Cysteine protease ATG4 (ATG4), Saccharomyces cerevisiae

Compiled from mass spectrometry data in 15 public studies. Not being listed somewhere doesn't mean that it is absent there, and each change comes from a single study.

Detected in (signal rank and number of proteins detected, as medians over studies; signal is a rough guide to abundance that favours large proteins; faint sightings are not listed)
cultured cells [no. 2200 of 3900 (8 studies, middle half 1800 to 2500)]

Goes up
tunicamycin (4 h) vs untreated [wild-type Saccharomyces cerevisiae cells grown in SCD medium]: quantified only in WT tunicamycin 4 h (n=4)
ups1Δ vs wild type [Saccharomyces cerevisiae cells grown in synthetic complete glucose medium]: 1.5x (n=4)
10 h vs 0 h in sporulation medium [diploid SK1 budding yeast cells]: 1.9x (n=3)

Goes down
ndt80 deletion vs wild type, both at 10 h in sporulation medium [diploid SK1 budding yeast cells]: 2x (n=3)
pho81 deletion vs wild type, both under phosphate starvation [Saccharomyces cerevisiae W303-derived yeast cells]: 1.7x (n=3)
oleate vs glucose as carbon source [whole cells of Saccharomyces cerevisiae strain BY4741]: 1.5x (n=4)

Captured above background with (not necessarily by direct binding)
eGFP-Atg8 pull-down vs untagged control [anti-GFP pull-downs from rapamycin-treated Saccharomyces cerevisiae cells]: quantified only in eGFP-Atg8 bait (n=4)

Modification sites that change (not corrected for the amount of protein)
S113 phosphorylation (P53867): rapamycin for 1 h vs untreated, in npr1 deletion cells [Saccharomyces cerevisiae cells grown in synthetic dextrose complete medium]: 1.5x lower (n=3)
S401 and/or S404 phosphorylation (P53867): nitrogen starvation vs exponential growth, wild type [Saccharomyces cerevisiae wild-type cells grown in synthetic dextrose complete medium]: 1.5x higher (n=6)
S488 phosphorylation (P53867): PKA inhibitor vs untreated, in exponential growth [Saccharomyces cerevisiae cells grown in SD medium]: 2.3x higher (n=3)